AP-2 complex subunit alpha (AP2A2), Chlorocebus sabaeus

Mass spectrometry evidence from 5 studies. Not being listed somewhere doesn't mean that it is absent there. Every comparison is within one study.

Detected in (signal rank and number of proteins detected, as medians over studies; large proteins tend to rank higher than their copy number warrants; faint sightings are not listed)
- Vero E6 cells (Chlorocebus sabaeus with Severe acute respiratory syndrome coronavirus 2) [rank 640 of 4300 (4 studies, 450 to 2100)]
- COS-7 cells [rank 920 of 7900 (1 study)]
- Vero E6 cells [rank 1300 of 5100 (2 studies, 490 to 2200)]